== APC9 (Anaphase-promoting complex subunit 9), Saccharomyces cerevisiae ==

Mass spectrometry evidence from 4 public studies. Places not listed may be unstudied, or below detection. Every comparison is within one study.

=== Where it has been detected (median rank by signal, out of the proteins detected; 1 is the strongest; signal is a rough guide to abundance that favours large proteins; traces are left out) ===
- cultured cells: no. 2800 of 4100 (2 studies)

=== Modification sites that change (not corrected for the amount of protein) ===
- S94 phosphorylation (Q12107): nitrogen starvation vs exponential growth, wild type — Saccharomyces cerevisiae wild-type cells grown in synthetic dextrose complete medium — 1.5-fold lower (n=6)
- T35 phosphorylation (Q12107): nocodazole mitotic arrest (90 min) vs early S-phase (30 min) after release from G1 — W303 Saccharomyces cerevisiae cells synchronized in G1 with alpha factor and released — 2.8-fold higher (n=3)
- T36 phosphorylation (Q12107): nitrogen starvation vs exponential growth, wild type — Saccharomyces cerevisiae wild-type cells grown in synthetic dextrose complete medium — 1.9-fold lower (n=6)